**Hydroxyacyl-coenzyme A dehydrogenase, mitochondrial (HADH), Macaca mulatta [F7DIX8]**

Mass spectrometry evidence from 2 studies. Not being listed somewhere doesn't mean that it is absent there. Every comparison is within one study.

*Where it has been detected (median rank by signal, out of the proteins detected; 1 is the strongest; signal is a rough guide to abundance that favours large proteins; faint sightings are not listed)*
kidney: rank 35 of 5900 (1 study)
adrenal gland: rank 84 of 7100 (1 study)
thymus: rank 94 of 6800 (1 study)
heart: rank 140 of 3300 (1 study)
liver: rank 180 of 4900 (1 study)
duodenum: rank 220 of 5900 (1 study)
fallopian tube: rank 260 of 6400 (1 study)
cecum: rank 280 of 6500 (1 study)
pituitary gland: rank 290 of 7200 (1 study)
thyroid gland: rank 250 of 5000 (1 study)
ileocecum: rank 270 of 5300 (1 study)
skin of back: rank 330 of 5300 (1 study)
carotid artery: rank 330 of 4500 (1 study)
pancreas: rank 370 of 5300 (1 study)
skeletal muscle: rank 240 of 2000 (1 study)
facial skin: rank 330 of 3400 (1 study)
spleen: rank 470 of 6400 (1 study)
uterus: rank 430 of 4800 (1 study)
stomach: rank 520 of 6600 (1 study)
lung: rank 590 of 6200 (1 study)
femoral artery: rank 490 of 3500 (1 study)
hypothalamus: rank 650 of 6100 (1 study)
hippocampus: rank 710 of 5800 (1 study)
femoral vein: rank 590 of 3300 (1 study)
supramarginal gyrus: rank 810 of 6200 (1 study)
superior temporal gyrus: rank 830 of 6000 (1 study)
frontal pole: rank 830 of 6000 (1 study)
ovary: rank 800 of 4400 (1 study)
aortic arch: rank 920 of 4800 (1 study)
entorhinal cortex: rank 620 of 1300 (1 study)
primary visual cortex: rank 680 of 1200 (1 study)

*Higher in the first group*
ovary of female rhesus macaques | elderly (23-27 years) vs juvenile (3 years) | 2-fold (n=4)